== cytosolic nonspecific dipeptidase (C4B63_13g352), Trypanosoma cruzi ==

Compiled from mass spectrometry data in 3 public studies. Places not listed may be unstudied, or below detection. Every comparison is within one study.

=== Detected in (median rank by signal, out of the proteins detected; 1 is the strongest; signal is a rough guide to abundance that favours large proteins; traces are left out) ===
  trypomastigotes — no. 390 of 2300 (1 study)

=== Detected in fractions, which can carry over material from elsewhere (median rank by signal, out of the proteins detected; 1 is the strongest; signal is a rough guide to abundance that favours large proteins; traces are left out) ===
  cultured cells, soluble fraction — no. 110 of 2000 (1 study)

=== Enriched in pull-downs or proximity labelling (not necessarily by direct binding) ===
  immunoprecipitates from Trypanosoma cruzi Dm28c epimastigote lysates | anti-eIF4E4 IP vs control IgG IP, nutritional stress | 2.2x (n=2)